== Oryza sativa Os05g0270200 protein (Os05g0270200) ==

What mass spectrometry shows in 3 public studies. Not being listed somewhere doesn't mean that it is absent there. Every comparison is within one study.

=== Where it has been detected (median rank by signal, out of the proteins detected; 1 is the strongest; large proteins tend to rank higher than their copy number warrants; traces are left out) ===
leaf — rank 1800 of 7000 (2 studies, 1400 to 2200)
seed — rank 2700 of 6000 (1 study)
shoot — rank 2700 of 4300 (1 study)
shoot (Oryza sativa with Rhizoctonia solani) — rank 2700 of 4300 (1 study)